## Trypanosoma brucei Tb927.7.1630 (Uncharacterized protein)

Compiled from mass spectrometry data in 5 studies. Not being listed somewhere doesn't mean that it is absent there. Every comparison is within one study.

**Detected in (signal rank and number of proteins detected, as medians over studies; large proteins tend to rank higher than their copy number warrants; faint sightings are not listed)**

cultured cells  no. 1300 of 3600 (3 studies, 1200 to 1500)
bloodstream form  no. 1600 of 3900 (1 study)
bloodstream-form parasites (Trypanosoma brucei brucei with Mus musculus)  no. 3100 of 5300 (1 study)